# DKFZp686K18196 (Uncharacterized protein DKFZp686K18196) in Homo sapiens

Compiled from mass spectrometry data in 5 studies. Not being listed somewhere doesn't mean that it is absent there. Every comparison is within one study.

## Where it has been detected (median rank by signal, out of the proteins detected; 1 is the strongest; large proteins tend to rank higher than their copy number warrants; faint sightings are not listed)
* liver perfusate; rank 20 of 170 (1 study)
* craniopharyngioma; rank 370 of 5300 (1 study)
* mitral valve; rank 160 of 780 (1 study)
* interventricular septum; rank 450 of 5400 (1 study)
* kidney perfusate; rank 130 of 310 (1 study)

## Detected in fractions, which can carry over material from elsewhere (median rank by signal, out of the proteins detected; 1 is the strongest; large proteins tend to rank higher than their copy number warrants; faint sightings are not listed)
* breast milk, milk serum; rank 55 of 200 (1 study)